# Schizosaccharomyces pombe ado1 (Adenosine kinase)

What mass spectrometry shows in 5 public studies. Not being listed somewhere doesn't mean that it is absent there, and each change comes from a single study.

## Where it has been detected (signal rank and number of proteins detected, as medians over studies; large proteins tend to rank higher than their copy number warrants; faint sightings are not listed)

  cultured cells — no. 350 of 1800 (4 studies, 220 to 380)

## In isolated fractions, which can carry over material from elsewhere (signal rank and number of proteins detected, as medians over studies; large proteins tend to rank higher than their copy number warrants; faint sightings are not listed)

  cultured cells, culture medium — no. 300 of 2800 (1 study)

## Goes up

  phosphate starvation for 12 h vs phosphate-replete medium — culture medium of Schizosaccharomyces pombe cells grown in defined synthetic medium for 12 h — 3.5x (n=3)